**Chlamydomonas reinhardtii CHLRE_10g434200v5 (Uncharacterized protein)**

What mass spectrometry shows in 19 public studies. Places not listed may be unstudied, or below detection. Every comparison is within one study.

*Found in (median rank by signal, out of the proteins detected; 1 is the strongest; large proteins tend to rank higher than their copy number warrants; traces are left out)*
cultured cells	#880 of 2700 (16 studies, middle half 720 to 960)

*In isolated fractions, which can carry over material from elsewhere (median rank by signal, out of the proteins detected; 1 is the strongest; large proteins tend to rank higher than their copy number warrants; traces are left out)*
cultured cells, mitochondria	#93 of 600 (1 study)
cultured cells, thylakoid membranes	#320 of 1300 (1 study)
cultured cells, thylakoids	#600 of 2200 (1 study)